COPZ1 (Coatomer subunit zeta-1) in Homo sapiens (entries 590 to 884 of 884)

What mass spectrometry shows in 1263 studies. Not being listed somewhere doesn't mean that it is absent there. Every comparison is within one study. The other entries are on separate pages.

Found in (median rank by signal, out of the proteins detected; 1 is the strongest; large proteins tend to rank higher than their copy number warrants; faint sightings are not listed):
* pancreatic tumor stroma	rank 1300 of 1900 (1 study)
* glomeruli	rank 1800 of 4000 (2 studies, 1200 to 2400)
* A549-ACE2 cells (Homo sapiens with Severe acute respiratory syndrome coronavirus 2)	rank 2200 of 5700 (3 studies, 1200 to 2200)
* valve interstitial cells	rank 2500 of 7600 (1 study)
* iPSC-derived dopaminergic neurons	rank 2700 of 8800 (1 study)
* VM-Cub-1 cells	rank 1400 of 2400 (1 study)
* 92-1 cells	rank 1600 of 2900 (1 study)
* lymphoblastoid cells	rank 1700 of 3600 (2 studies, 1200 to 2200)
* heart	rank 1700 of 3600 (2 studies, 1400 to 2000)
* 1BR3-hTERT cells	rank 2500 of 7400 (1 study)
* thyroid gland	rank 1900 of 4100 (2 studies, 950 to 2800)
* epidermal keratinocytes	rank 1500 of 2600 (2 studies, 420 to 2500)
* EOL-1 cells	rank 2200 of 5900 (1 study)
* tear fluid	rank 1600 of 3100 (3 studies, 1200 to 1600)
* intermediate monocytes	rank 1900 of 4100 (1 study)
* UPMD2 cells	rank 1600 of 3200 (1 study)
* epithelial cells	rank 1600 of 2900 (1 study)
* PLB-985 cells	rank 2200 of 5900 (1 study)
* SIG-M5 cells	rank 2200 of 5800 (1 study)
* UT-7 cells	rank 2300 of 5900 (1 study)
* SD-1 cells	rank 2200 of 5700 (1 study)
* kidney tubules	rank 2100 of 5000 (1 study)
* pericytes (Homo sapiens with Severe acute respiratory syndrome coronavirus 2)	rank 2400 of 6500 (1 study)
* aortic smooth muscle cells	rank 2100 of 5300 (1 study)
* frontal cortex	rank 2200 of 5500 (2 studies, 1900 to 2500)
* WM-266-4 cells	rank 1500 of 2500 (1 study)
* carotid artery	rank 1400 of 2200 (1 study)
* metastatic tumor	rank 1400 of 2100 (1 study)
* hematopoietic stem cells	rank 1800 of 3500 (1 study)
* cerebellum	rank 1800 of 3800 (3 studies, 1700 to 2400)
* RH36 cells	rank 2000 of 4300 (1 study)
* oocytes	rank 1300 of 1900 (1 study)
* myocardium	rank 1600 of 2800 (1 study)
* CuFi-5 cells	rank 1800 of 3700 (1 study)
* A549-ACE2 cells (Homo sapiens with Severe acute respiratory syndrome-related coronavirus)	rank 2300 of 5700 (1 study)
* pericytes (Homo sapiens with Human immunodeficiency virus 1 with Severe acute respiratory syndrome coronavirus 2)	rank 2500 of 6500 (1 study)
* Ewing sarcoma xenograft tumors (Homo sapiens with Mus musculus)	rank 2300 of 5600 (1 study)
* BeWo b30 cells	rank 1900 of 4000 (1 study)
* GSC456 glioblastoma stem cells	rank 2600 of 7000 (1 study)
* bone marrow leukemic blasts	rank 1400 of 2200 (1 study)
* iPSC-derived myoblasts	rank 2300 of 5700 (1 study)
* HSMM-C3 cells	rank 2000 of 4100 (1 study)
* NBL-S cells	rank 1900 of 3900 (1 study)
* ovarian carcinoma	rank 2000 of 4400 (1 study)
* BE(2)-C cells	rank 2300 of 5400 (2 studies, 1300 to 3300)
* iPSC-derived midbrain progenitor cells	rank 2500 of 6700 (1 study)
* A549 cells (Homo sapiens with Human adenovirus C serotype 5)	rank 2300 of 5600 (1 study)
* iPSC-derived astrocytes (Homo sapiens with JC polyomavirus)	rank 2700 of 7600 (1 study)
* PL45 cells	rank 1600 of 2500 (1 study)
* mammary xenograft tumor (Homo sapiens with Mus musculus)	rank 2800 of 8100 (1 study)
* SGBS preadipocytes	rank 1600 of 2600 (1 study)
* nasal mucosa	rank 2000 of 4000 (1 study)
* MOLT-4 cells	rank 2400 of 5600 (2 studies, 2300 to 2400)
* cultured adipocytes	rank 2400 of 6000 (1 study)
* brain organoids (Homo sapiens with Oropouche virus)	rank 2300 of 5200 (1 study)
* skeletal muscle	rank 2000 of 4200 (5 studies, 1500 to 3400)
* Ewing sarcoma cells	rank 2700 of 7300 (1 study)
* diffuse intrinsic pontine glioma cells	rank 1600 of 2600 (1 study)
* HEL92.1.7 cells	rank 2400 of 5800 (1 study)
* glioblastoma tumor	rank 1800 of 3100 (1 study)
* imBMEP-A cells	rank 1900 of 3500 (1 study)
* astrocytes (Homo sapiens with Human immunodeficiency virus 1 with Severe acute respiratory syndrome coronavirus 2)	rank 2400 of 5600 (1 study)
* OV231 cells	rank 2700 of 7200 (1 study)
* LM2 cells	rank 2800 of 7400 (1 study)
* T-ALL cells	rank 2800 of 7500 (1 study)
* PL-21 cells	rank 2500 of 5700 (1 study)
* LNCaP AI cells	rank 2700 of 6700 (1 study)
* SNU-423 cells	rank 2700 of 6600 (1 study)
* UM-UC-3 cells	rank 2100 of 4100 (2 studies, 1700 to 2500)
* BxPC-3 cells	rank 1900 of 3300 (3 studies, 1600 to 1900)
* bone marrow plasma cells	rank 2300 of 4900 (2 studies, 690 to 4000)
* HFFF-TERT fibroblasts (Homo sapiens with Vaccinia virus)	rank 2800 of 6900 (2 studies, 2300 to 3300)
* HFFF-TERT fibroblasts	rank 2800 of 6900 (2 studies, 2200 to 3400)
* pelvis	rank 2500 of 5400 (1 study)
* occipital cortex	rank 2100 of 3800 (1 study)
* Hep3B2.1-7 cells	rank 2700 of 6600 (1 study)
* oral squamous cell carcinoma	rank 2300 of 4600 (1 study)
* Kasumi-1 cells	rank 2300 of 4500 (3 studies, 970 to 2300)
* high-grade glioma	rank 2300 of 4600 (1 study)
* proximal tubular epithelial cells	rank 2700 of 6400 (1 study)
* HFF cells infected with parasites (Toxoplasma gondii with Homo sapiens)	rank 2200 of 4000 (1 study)
* iPSC-derived neuronal cells	rank 3000 of 7600 (1 study)
* fibroblasts (Homo sapiens with human cytomegalovirus)	rank 2800 of 6600 (1 study)
* iPSC-derived retinal pigment epithelium	rank 3000 of 7600 (1 study)
* pancreatic stroma	rank 2500 of 5300 (1 study)
* ML-2 cells	rank 2600 of 5800 (1 study)
* subcutaneous adipose tissue	rank 2100 of 3600 (2 studies, 1100 to 3100)
* right atrial appendage	rank 2200 of 3900 (1 study)
* RD cells (Homo sapiens with Enterovirus A71)	rank 1800 of 2600 (1 study)
* CHME3 cells	rank 2200 of 3800 (1 study)
* craniopharyngioma	rank 2100 of 3600 (1 study)
* differentiated neurons	rank 2000 of 3200 (1 study)
* cytotrophoblast progenitor cells	rank 1900 of 2900 (1 study)
* AC16 cells (Homo sapiens with Severe acute respiratory syndrome coronavirus 2)	rank 2400 of 4400 (1 study)
* pluripotent stem cell-derived neurons	rank 2300 of 4100 (1 study)
* ME-1 cells	rank 2800 of 5800 (1 study)
* hippocampus	rank 2300 of 4100 (2 studies, 1900 to 2800)
* SNU-C5 cells (Homo sapiens with Escherichia coli)	rank 3500 of 9100 (1 study)
* HaCaT cells (Homo sapiens with Human alphaherpesvirus 1)	rank 2800 of 5800 (1 study)
* SKM-1 cells	rank 2800 of 6000 (1 study)
* pancreatic neuroendocrine neoplasm	rank 3100 of 7000 (1 study)
* RS4;11 cells	rank 2800 of 5800 (1 study)
* cerebral cortex	rank 2800 of 5600 (1 study)
* cervical squamous cell carcinoma cells	rank 3000 of 6300 (1 study)
* left atrium	rank 2700 of 5300 (1 study)
* skull	rank 2700 of 5100 (1 study)
* SNU-C5 cells	rank 3400 of 8000 (1 study)
* limbal epithelial stem cells	rank 2400 of 4100 (1 study)
* Ishikawa cells	rank 2800 of 5400 (2 studies, 2500 to 3200)
* prefrontal cortex	rank 3600 of 8500 (1 study)
* right atrium	rank 2800 of 5200 (2 studies, 2700 to 2900)
* T2 cells	rank 2700 of 4700 (1 study)
* femoral artery	rank 2400 of 3600 (1 study)
* interventricular septum	rank 2900 of 5400 (1 study)
* SK-N-SH cells (Homo sapiens with Severe acute respiratory syndrome coronavirus 2)	rank 2700 of 4600 (1 study)
* THP-1 macrophages (Homo sapiens with Vaccinia virus)	rank 3400 of 7200 (1 study)
* honeycomb cyst airway	rank 2400 of 3500 (1 study)
* KM12L4a cells	rank 3000 of 5600 (1 study)
* MEL202 R625G-DEG cells	rank 3600 of 7900 (1 study)
* NCI-H1568 cells	rank 3400 of 7200 (1 study)
* A549 cells (Homo sapiens with Simian adenovirus Y25 with Severe acute respiratory syndrome coronavirus 2)	rank 3300 of 6400 (1 study)
* occipital artery	rank 2700 of 4200 (1 study)
* HFFF-TERT fibroblasts (Homo sapiens with human cytomegalovirus)	rank 3200 of 5800 (1 study)
* testis	rank 3200 of 5700 (1 study)
* HFFF2 cells	rank 3500 of 6700 (1 study)
* brainstem	rank 2700 of 4000 (1 study)
* embryoid bodies	rank 3700 of 7200 (1 study)
* white matter	rank 3200 of 5200 (2 studies, 2000 to 4500)
* HFFF2 cells (Homo sapiens with Human betaherpesvirus 5)	rank 3700 of 6800 (1 study)
* tumor	rank 3500 of 6200 (1 study)
* HLE-B3 cells	rank 3100 of 4600 (1 study)
* Burkitt lymphoma tumor	rank 3200 of 4900 (1 study)
* LS1034 cells	rank 4000 of 7900 (1 study)
* HFFF-TERT fibroblasts (Homo sapiens with Human betaherpesvirus 5)	rank 3800 of 7000 (2 studies, 2900 to 4700)
* iPSC-derived neural cells	rank 4200 of 8300 (1 study)
* MD55A3 cells	rank 4000 of 7700 (1 study)
* TEX cells	rank 3900 of 6800 (1 study)
* fibroblasts (Homo sapiens with Human betaherpesvirus 5)	rank 4000 of 6900 (1 study)
* kidney tubulointerstitium	rank 4000 of 6800 (1 study)
* N/TERT-1 keratinocytes	rank 4000 of 6900 (1 study)
* thoracic aorta	rank 4200 of 6800 (1 study)
* cultured breast cell line	rank 4300 of 6900 (1 study)
* OCI-Ly1 cells	rank 4700 of 7900 (1 study)
* D283 Med cells	rank 5400 of 9600 (1 study)
* metastatic pancreatic ductal adenocarcinoma tumor	rank 4600 of 7000 (1 study)
* trophectoderm-like cells	rank 5300 of 8600 (1 study)
* KBM-7 cells	rank 5200 of 7500 (1 study)

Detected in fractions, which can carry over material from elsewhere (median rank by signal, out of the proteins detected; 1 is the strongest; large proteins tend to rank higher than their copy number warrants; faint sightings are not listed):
* IMR-90 cells, soluble fraction	rank 190 of 7100 (1 study)
* MDA-MB-231 cells, membranes	rank 220 of 4300 (1 study)
* MDA-MB-231 cells, cytosol	rank 330 of 4200 (1 study)
* IMR-90 cells, insoluble fraction	rank 490 of 7300 (1 study)
* MDA-MB-231 cells, nucleus	rank 440 of 4600 (1 study)
* NB-EBC1 cells, plasma membrane	rank 470 of 5000 (1 study)
* naive pluripotent stem cells, chromatin	rank 510 of 5600 (1 study)
* BEAS-2B cells, cytoplasm	rank 430 of 3800 (1 study)
* lung, soluble fraction	rank 350 of 2300 (1 study)
* foreskin fibroblasts, cytoplasm	rank 610 of 5900 (1 study)
* MCF7 cells, extracellular vesicles	rank 420 of 2600 (1 study)
* NCI-H358 cells in decellularized lung scaffold, extracellular matrix extract (Homo sapiens with Rattus norvegicus)	rank 490 of 3000 (1 study)
* A549 cells, early endosomes (Homo sapiens with Influenza A virus)	rank 850 of 7400 (1 study)
* U2OS cells, microtubule-enriched residue	rank 540 of 2800 (1 study)
* BLaER1 cells, chromatin	rank 740 of 4800 (1 study)
* THP-1 cells, culture medium	rank 500 of 2000 (1 study)
* SU-DHL-5 cells, chromatin	rank 670 of 3400 (1 study)
* vascular smooth muscle cells, extracellular vesicles	rank 760 of 3900 (1 study)
* neuroblastoma xenograft, plasma membrane	rank 870 of 4400 (1 study)
* fetal cortex cerebroids, insoluble extracellular matrix fraction	rank 670 of 2500 (1 study)
* engineered vascular tissue, soluble extract	rank 1200 of 8100 (1 study)
* HEK293F cells, microsomes	rank 850 of 3500 (1 study)
* umbilical vein endothelial cells, mitochondria (Homo sapiens with Acinetobacter baumannii)	rank 740 of 2600 (1 study)
* SK-N-AS cells, plasma membrane	rank 970 of 4400 (1 study)
* LNCaP cells, extracellular vesicles	rank 950 of 3800 (1 study)
* NLF cells, plasma membrane	rank 1000 of 4300 (1 study)
* SK-N-BE(2)-C cells, plasma membrane	rank 1100 of 4900 (1 study)
* HEK293 cells, cytosol	rank 930 of 3500 (1 study)
* A549 cells, late endosomes (Homo sapiens with Influenza A virus)	rank 1400 of 7200 (1 study)
* virions (Zaire ebolavirus with Homo sapiens)	rank 940 of 3300 (1 study)
* BEAS-2B cells, nucleus	rank 980 of 3600 (1 study)
* HEK293 cells, soluble fraction	rank 1100 of 4200 (1 study)
* SH-SY5Y cells, plasma membrane	rank 1200 of 4600 (1 study)
* NBL-S cells, plasma membrane	rank 1400 of 4800 (1 study)
* rhabdomyosarcoma cells, membranes	rank 1300 of 4500 (1 study)
* engineered vascular tissue, ECM-enriched extract (guanidine)	rank 1700 of 7800 (1 study)
* IMR-5 cells, plasma membrane	rank 1300 of 4500 (1 study)
* NGP cells, plasma membrane	rank 1600 of 5500 (1 study)

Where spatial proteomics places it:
* cytosol	NCI-H2009 cells, HFFF2 cells, THP-1 cells, CFBE41o- cells, A549 cells
* cytosol, including cytoskeleton	HCC827 cells, NCI-H322 cells

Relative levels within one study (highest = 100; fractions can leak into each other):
* HT-29 cells 100, RKO cells 38, induced pluripotent stem cells 35
* THP-1 cells 100, OCI-AML5 cells 94, Mono-Mac-6 cells 93, MV4-11 cells 86, down to RS4;11 cells 44
* PANC-1 cells 100, SW1990 cells 75, Panc 10.05 cells 75, AsPC-1 cells 59, down to MIA PaCa-2 cells 33
* fractions of neural stem cells: cytosol 100, whole 82, nucleus 22

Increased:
* PeS-9 (4 µM, 48 h) vs DMSO vehicle — human 22Rv1 prostate cancer cells — 2-fold (n=3)
* term vs second trimester gestation — extracellular vesicles isolated from human amniotic fluid — 1.8-fold (n=6)
* ulcerative colitis affected area vs control — ascending colon biopsies from pediatric patients — 1.6-fold (n=30)
* EBV infection (14 days) vs uninfected — primary B cells isolated from human peripheral blood and cultured — 1.6-fold (n=3)
* EBV infection (28 days) vs uninfected — primary B cells isolated from human peripheral blood and cultured — 1.7-fold (n=3)
* active MSC-EV preparations vs platelet lysate EV control — extracellular vesicles from conditioned medium of human bone marrow mesenchymal stromal cells vs extracellular vesicles prepared from unconditioned platelet lysate-supplemented culture medium — 2-fold (n=3)
* bone marrow (immature) reticulocytes vs circulating reticulocytes — human bone marrow reticulocytes vs human circulating reticulocytes isolated from peripheral blood — 3.7-fold (n=4)
* triple-negative breast tumor vs matched adjacent non-tumor tissue — surgically resected breast tissue from patients with triple-negative breast cancer — 1.6-fold (n=9)
* RS-35d (20 µM, 24 h) vs DMSO vehicle — human BxPC-3 pancreatic ductal adenocarcinoma cells — 1.8-fold (n=3)
* SARS-CoV-2 infection (24 h) vs mock — human Calu-3 cells — 1.6-fold (n=3)
* Barrett's esophagus vs normal esophagus — esophageal biopsies from humans — 2.2-fold (n=5)
* TM9SF2 knockdown vs non-targeting shRNA control — human H460 lung cancer cells — 1.6-fold (n=3)
* IFNγ vs untreated, in TAP2 knockout cells — human HAP1 TAP2 knockout cells — 1.5-fold (n=3)
* MG132 vs DMSO in complete medium — human HEK293T cells — 1.8-fold (n=4)
* MG132 vs DMSO in cysteine-free medium — human HEK293T cells — 2.9-fold (n=4)
* induced hepatocytes vs iPSCs, both control — induced hepatocytes differentiated from human iPSCs in culture vs human induced pluripotent stem cells — 2.1-fold (n=5)
* day 1 vs day 0 of neuronal differentiation — H9 human embryonic stem cells differentiating into induced neurons by NGN2 induction — 1.4-fold (n=2)
* day 2 vs day 0 of neuronal differentiation — H9 human embryonic stem cells differentiating into induced neurons by NGN2 induction — 1.5-fold (n=2)
* day 4 vs day 0 of neuronal differentiation — H9 human embryonic stem cells differentiating into induced neurons by NGN2 induction — 1.4-fold (n=2)
* day 6 vs day 0 of neuronal differentiation — H9 human embryonic stem cells differentiating into induced neurons by NGN2 induction — 1.4-fold (n=2)
* day 10 vs day 0 of neuronal differentiation — H9 human embryonic stem cells differentiating into induced neurons by NGN2 induction — 1.3-fold (n=2)
* JC polyomavirus infection (day 21) vs mock infection — small extracellular vesicles from the supernatant of human iPSC-derived astrocytes — 1.6-fold (n=4)
* JC polyomavirus infection (day 28) vs mock infection — small extracellular vesicles from the supernatant of human iPSC-derived astrocytes — 1.9-fold (n=4)
* day 21 of differentiation vs day 0 iPSCs — human Ff-I01 iPSCs differentiated into hepatocyte-like cells in 2D culture — 1.8-fold (n=3)
* ATP6V1E1 knockdown vs non-targeting control — lysosomes isolated by Lyso-IP from human K562 CRISPRi cells (total lysosomal extract) — 1.4-fold (n=3)
* chromophobe renal cell carcinoma tumour vs adjacent healthy kidney tissue — adjacent non-tumour kidney tissue from patients with chromophobe renal cell carcinoma — 1.6-fold (n=10)
* TGF-β1 (10 days) vs untreated — human MCF10A cells — 1.4-fold (n=2)
* palbociclib (7 days) vs DMSO — serum-free culture medium of human MDA-MB-231 breast cancer cells — 1.6-fold (n=3)
* doxycycline-induced CDS2 knockout vs DMSO vehicle — human OMM2.5 uveal melanoma cells expressing Cas9 with a doxycycline-inducible CDS2 sgRNA — 1.5-fold (n=3)
* 7 days after wounding vs 1 day after wounding — full-thickness skin biopsies from leg wounds of healthy older adults — 1.6-fold (n=14)
* hypoxia vs normoxia, both at pH 7.4 — human SW1222 colorectal cancer cells — 2.1-fold (n=3)
* ERAP1 inhibitor compound 3 (10 µM, 6 days) vs DMSO control — human THP-1 leukemia cells — 1.9-fold (n=3)

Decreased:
* HIV-1 and SARS-CoV-2 co-infection vs mock — primary human brain astrocytes cultured from healthy cortical tissue — 1.6-fold (n=3)
* novel reassortant OROV infection vs mock — brain organoids derived from human induced pluripotent stem cells — 1.6-fold (n=3)
* DZNep vs vehicle, SARS-CoV-2 infected — primary normal human bronchial epithelial cells (NHBE) grown in culture — 1.7-fold (n=6)
* cortical organoids (BrainPhys medium) vs undifferentiated iPSCs — 10-week cortical organoids differentiated from human induced pluripotent stem cells vs human induced pluripotent stem cells (UCLiOO017-A-1 line) — 1.9-fold (n=3)
* STM METTL3 inhibitor vs DMSO — cultured human cells — 1.3-fold (n=4)
* 30 days of differentiation vs undifferentiated stem cells — human neocortex-derived neuroepithelial stem cell cultures — 2-fold (n=3)
* 60 days of differentiation vs undifferentiated stem cells — human neocortex-derived neuroepithelial stem cell cultures — 2-fold (n=3)
* 90 days of differentiation vs undifferentiated stem cells — human neocortex-derived neuroepithelial stem cell cultures — 2.6-fold (n=3)
* high-irradiance blue light vs dark control — human HaCaT keratinocytes — quantified only in control (n=3)
* high-irradiance red light vs dark control — human HaCaT keratinocytes — quantified only in control (n=4)
* IFNγ vs untreated — human HAP1 wild-type cells — 3.2-fold (n=3)
* HNF4A DNA-binding domain deletion vs wild type, at day 9 — hepatic progenitor cells (day 9 of differentiation) derived from human embryonic stem cells — 1.8-fold (n=4)
* narciclasine (24 h) vs DMSO — human HMC3 microglial cells — 1.6-fold (n=3)
* Ngn2-induced neurons (18 days) vs hiPSCs — human hiPSC-derived Ngn2-induced neurons vs human hiPSCs — 1.8-fold (n=2)
* iPSC 201B7 vs parental dermal fibroblasts — human induced pluripotent stem cells 201B7 vs human dermal fibroblasts HDF1388 in culture — 1.6-fold (n=3)
* day 60 vs day 5 of maturation, cTnC D65A mutant — human iPSC-derived cardiomyocytes — 2.9-fold (n=3)
* day 7 of neuronal differentiation vs undifferentiated iPSCs — human KOLF2.1J iPSCs differentiated into neurons in culture — 3.1-fold (n=5)
* day 10 of neuronal differentiation vs undifferentiated iPSCs — human KOLF2.1J iPSCs differentiated into neurons in culture — 1.7-fold (n=5)
* day 14 of neuronal differentiation vs undifferentiated iPSCs — human KOLF2.1J iPSCs differentiated into neurons in culture — 1.6-fold (n=5)
* day 21 of neuronal differentiation vs undifferentiated iPSCs — human KOLF2.1J iPSCs differentiated into neurons in culture — 2.2-fold (n=5)
* day 28 of neuronal differentiation vs undifferentiated iPSCs — human KOLF2.1J iPSCs differentiated into neurons in culture — 2.5-fold (n=5)
* day 7 of differentiation vs day 0 iPSCs — human Ff-I01 iPSCs differentiated into hepatocyte-like cells in 2D culture — 1.6-fold (n=3)
* 100 nM CG-428 (2 h) vs DMSO — human KM-12 colorectal cancer cells — 1.7-fold (n=3)
* lymphocyte-rich hepatocellular carcinoma vs adjacent normal tissue — formalin-fixed paraffin-embedded liver tissue from patients with hepatocellular carcinoma — 2-fold (n=13)
* pancreatoblastoma vs normal — formalin-fixed paraffin-embedded pancreas tissue from people — 1.8-fold (n=9)
* pancreatic ductal adenocarcinoma vs normal — formalin-fixed paraffin-embedded pancreas tissue from people — 1.6-fold (n=9)
* day 3 vs day 0 of neuronal induction, 2D culture — human ReNcell neural stem cells differentiated into neurons — 1.4-fold (n=2)
* day 8 vs day 0 of neuronal induction, 2D culture — human ReNcell neural stem cells differentiated into neurons — 1.4-fold (n=2)
* day 18 vs day 0 of neuronal induction, 2D culture — human ReNcell neural stem cells differentiated into neurons — 1.4-fold (n=2)
* day 18 vs day 0 of neuronal induction, 3D culture — human ReNcell neural stem cells differentiated into neurons — 1.7-fold (n=2)
* retinoic acid in 10% FBS for 6 days vs undifferentiated — human SH-SY5Y neuroblastoma cells — 1.8-fold (n=3)
* FB23-2 (8 µM, 24 h) vs DMSO — patient-derived SU-DIPGXIII diffuse midline glioma cells — 1.6-fold (n=3)
* oxaliplatin vs untreated, both with OGT knockdown — human SW620 colorectal cancer cells — 1.6-fold (n=3)
* temozolomide for 6 days vs untreated — human U251 glioblastoma cells under continuous temozolomide treatment — 4.2-fold (n=5)
* temozolomide for 10 days vs untreated — human U251 glioblastoma cells under continuous temozolomide treatment — 2.9-fold (n=5)

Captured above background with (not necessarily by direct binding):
* RPN1-biotin pull-down vs untagged wild-type control, not cross-linked — streptavidin pull-downs from human HCT116 cells — 3.2-fold (n=2)
* wild-type Sec61b pull-down vs control pull-down — Sec61b pull-downs from human HEK293 cells — 6.9-fold (n=2)
* wild-type Sec61b pull-down with ER stress-inducing drug vs control pull-down — Sec61b pull-downs from human HEK293 cells — 6.9-fold (n=2)
* hydroxylamine-treated (S-palmitoylated protein enrichment) vs no hydroxylamine control — acyl-biotin exchange streptavidin pull-downs from human HEK293 cells — 9.5-fold (n=4)
* alk-16 labelling vs DMSO, both hydroxylamine eluted — click chemistry streptavidin pull-downs (hydroxylamine eluted) from human HEK293T cells — quantified only in alk-16 (n=3)
* TOMM22-FLAG pull-down vs empty vector pull-down — anti-FLAG pull-downs from mitochondria of human HEK293T cells — 3.5-fold (n=4)
* IRE1α-TurboID vs V5-TurboID control, both with tunicamycin — streptavidin pull-downs of biotinylated proteins from human HMC-1.2 mast cell leukemia cells expressing IRE1α-TurboID vs streptavidin pull-downs of biotinylated proteins from human HMC-1.2 mast cell leukemia cells expressing V5-TurboID — 7.3-fold (n=3)
* Kv1.3-TurboID fusion pull-down vs non-TurboID control pull-down — streptavidin pull-downs of biotinylated proteins from human Jurkat T cells — quantified only in Kv1.3-TurboID (n=3)
* Flag-UBL3 pull-down vs Flag empty vector — anti-FLAG pull-downs from human MDA-MB-231 cells — 8.7-fold (n=3)
* IFNAR2-TurboID vs Lyn11-GFP-TurboID, no IFN-α2 — streptavidin pull-downs of biotinylated proteins from human MRC-5/hTERT lung fibroblasts expressing TurboID fusions — 9.7-fold (n=3)
* IFNAR2-TurboID vs Lyn11-GFP-TurboID, both with IFN-α2 for 20 min — streptavidin pull-downs of biotinylated proteins from human MRC-5/hTERT lung fibroblasts expressing TurboID fusions — 4.2-fold (n=3)

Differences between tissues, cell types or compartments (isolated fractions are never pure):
* late vs early endosomes, infected without amphotericin B — Homo sapiens A549 cells — 1.7-fold lower (n=3)
* primary adipocytes vs stromal vascular fraction — Homo sapiens — 1.5-fold lower (n=7)
* P1 subpopulation vs unfractionated bulk sEVs — Homo sapiens cardiac progenitor cells extracellular vesicles — 2-fold lower (n=4)
* P1 vs P2 subpopulation — small extracellular vesicles from human cardiac progenitor cell cultures, SEC-separated — 1.9-fold lower (n=4)
* nucleus vs cytosol, resting cells — Homo sapiens CD4+ T cells — 3.5-fold lower (n=3)
* membrane/organelle fraction vs cytosol, resting cells — Homo sapiens CD4+ T cells — 1.9-fold lower (n=3)
* nucleus vs cytoplasm in mock-infected cells — Homo sapiens cultured cells — 4.3-fold lower (n=4)
* fibroblasts vs iPSCs — Homo sapiens — 1.7-fold higher (n=3)
* foreskin fibroblasts vs HS980 embryonic stem cells — Homo sapiens — 1.3-fold higher (n=3)
* nuclear vs cytoplasmic fraction, mock-infected — Homo sapiens foreskin fibroblasts — 5.1-fold lower (n=3)
* microsomes vs cell lysate — human HEK293T cells expressing cleavable epitope-tagged SEC61b — 1.3-fold lower (n=3)
* HT-29 cells vs iPSCs — Homo sapiens — 2.9-fold higher (n=3)
* nucleus vs whole cell input — human neural stem cells — 3.4-fold lower (n=4)
* nucleus vs cytosol — human neural stem cells — 4.4-fold lower (n=4)
* islets vs exocrine tissue, non-pregnant — Homo sapiens — 1.5-fold lower (n=6)
* stroma vs tumor epithelium — Homo sapiens — 2.4-fold lower (n=15)
* small extracellular vesicles vs cell lysate — human SW480 colorectal cancer cells — 2.5-fold lower (n=3)
* large extracellular vesicles vs cell lysate — human SW480 colorectal cancer cells — 3.7-fold lower (n=3)
* small extracellular vesicles vs cell lysate — human SW620 colorectal cancer cells — 2.8-fold lower (n=3)
* large extracellular vesicles vs cell lysate — human SW620 colorectal cancer cells — 2-fold lower (n=3)
* fibroblast-like synoviocytes vs mesenchymal stromal cells — Homo sapiens — 1.6-fold lower (n=5)

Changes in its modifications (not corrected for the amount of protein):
* K39 ubiquitination (GlyGly-Lys) (P61923): SARS-CoV-2 infection (24 h) vs mock — human A549-ACE2 cells — 1.9-fold lower (n=4)
* S161 phosphorylation (P61923): vvDD-IL2 vaccinia virus infection vs mock — human PANC-1 pancreatic carcinoma cells — 1.6-fold higher (n=4)
* S166 phosphorylation (P61923): 10% serum (10 min) vs untreated — human cardiac myocytes (HCM) in culture — 6.9-fold higher (n=4)
* S166 phosphorylation (P61923): 10% serum (10 min) vs untreated — human ML-1 cells — 28-fold higher (n=4)
* S174 phosphorylation (P61923): 30 min anti-IgM stimulation vs unstimulated, both with DMSO solvent — human BL-2 Burkitt lymphoma cells — 1.4-fold higher (n=2)